**TonB-dependent siderophore receptor (ZMO1822), Zymomonas mobilis**

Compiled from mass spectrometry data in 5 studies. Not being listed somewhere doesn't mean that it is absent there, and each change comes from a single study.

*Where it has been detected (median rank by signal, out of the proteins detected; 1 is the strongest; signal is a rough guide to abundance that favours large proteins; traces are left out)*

- cultured cells | rank 800 of 1500 (2 studies, 730 to 870)

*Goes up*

- cellobiose-adapted growth vs glucose growth — cell pellets of Zymomonas mobilis ZM4 expressing Caulobacter crescentus glycosyl hydrolase GH3 — 5.3× (n=3)
- sucrose-adapted growth vs glucose growth — cell pellets of Zymomonas mobilis ZM4 expressing Caulobacter crescentus glycosyl hydrolase GH3 — 2.2× (n=3)
- aerobic vs anaerobic growth, rich medium, growth phase — Zymomonas mobilis ZM4 cells grown in rich medium with glucose — quantified only in RMG aerobic growth (n=3)
- aerobic vs anaerobic growth, rich medium, stationary phase — Zymomonas mobilis ZM4 cells grown in rich medium with glucose — quantified only in RMG aerobic stationary (n=3)
- minimal vs rich medium, anaerobic, growth phase — Zymomonas mobilis ZM4 cells grown in minimal medium with glucose vs Zymomonas mobilis ZM4 cells grown in rich medium with glucose — quantified only in MMG anaerobic growth (n=3)
- minimal vs rich medium, anaerobic, stationary phase — Zymomonas mobilis ZM4 cells grown in minimal medium with glucose vs Zymomonas mobilis ZM4 cells grown in rich medium with glucose — quantified only in MMG anaerobic stationary (n=3)
- ammonium-limited shift to N2 fixation (1 h) vs ammonium-replete control at 1 h — anaerobic minimal-medium cultures of Zymomonas mobilis ZM4 grown on glucose — 21× (n=2)
- 6 h vs first sample during ammonium-limited shift to N2 fixation — anaerobic minimal-medium cultures of Zymomonas mobilis ZM4 grown on glucose — 70× (n=3)
- 25% hydrolysate vs minimal medium — Zymomonas mobilis ZM4 cultures grown anaerobically — 14× (n=3)
- 50% hydrolysate vs minimal medium — Zymomonas mobilis ZM4 cultures grown anaerobically — 24× (n=3)